Title: Danio rerio von Willebrand factor (vwf) [E7F9Z1]

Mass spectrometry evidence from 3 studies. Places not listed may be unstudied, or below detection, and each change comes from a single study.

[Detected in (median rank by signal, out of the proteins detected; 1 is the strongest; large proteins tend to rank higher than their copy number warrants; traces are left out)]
- atrium — rank 210 of 5300 (1 study)
- heart — rank 210 of 1200 (1 study)
- ventricle — rank 550 of 5000 (1 study)

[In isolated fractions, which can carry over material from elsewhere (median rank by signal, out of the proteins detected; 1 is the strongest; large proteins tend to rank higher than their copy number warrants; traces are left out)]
- heart ventricle, half-decellularized extracellular matrix — rank 40 of 370 (1 study)
- heart ventricle, decellularized extracellular matrix — rank 42 of 360 (1 study)

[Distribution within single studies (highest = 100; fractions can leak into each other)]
- fractions of heart ventricle: decellularized extracellular matrix 100, half-decellularized extracellular matrix 77, whole 2

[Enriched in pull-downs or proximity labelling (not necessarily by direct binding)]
- fully decellularized vs native whole ventricles — ventricles of adult zebrafish hearts — 65-fold (n=3)
- half-decellularized vs native whole ventricles — ventricles of adult zebrafish hearts — 51-fold (n=3)